# Rattus norvegicus Fbxo41 – F-box protein 41

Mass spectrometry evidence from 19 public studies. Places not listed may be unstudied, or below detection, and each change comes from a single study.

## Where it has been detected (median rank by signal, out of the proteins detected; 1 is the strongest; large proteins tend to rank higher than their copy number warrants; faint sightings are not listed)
• INS-1E cells — no. 1700 of 10000 (1 study)
• medial prefrontal cortex — no. 1300 of 4500 (1 study)
• frontal cortex — no. 1900 of 5800 (2 studies, 1400 to 2400)
• brain — no. 1900 of 5700 (2 studies, 940 to 2900)
• cerebral cortex — no. 1600 of 3900 (1 study)
• nucleus accumbens — no. 2100 of 5900 (2 studies, 1300 to 2800)
• hippocampus — no. 2000 of 5200 (6 studies, 1100 to 2400)
• medial amygdala — no. 2000 of 4500 (1 study)
• neocortex — no. 1700 of 3300 (1 study)
• cortical neurons — no. 2400 of 4700 (1 study)
• spinal cord — no. 3500 of 6700 (2 studies, 2700 to 4300)
• cerebellum molecular layer — no. 3400 of 5100 (1 study)

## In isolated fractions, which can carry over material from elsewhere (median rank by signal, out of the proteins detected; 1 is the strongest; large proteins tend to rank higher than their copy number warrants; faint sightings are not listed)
• INS-1E cells, nucleus — no. 630 of 9300 (1 study)
• frontal cortex, synaptosomes — no. 1100 of 6700 (1 study)
• INS-1E cells, membranes — no. 1600 of 9300 (1 study)

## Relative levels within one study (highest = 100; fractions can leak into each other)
• fractions of INS-1E cells: nucleus 100, membranes 20, whole 19, cytoplasm 12

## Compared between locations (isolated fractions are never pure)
• cytoplasm vs total lysate, in Rattus norvegicus INS-1E cells: 2.3-fold lower (n=3)
• nucleus vs total lysate, in Rattus norvegicus INS-1E cells: 4.9-fold higher (n=3)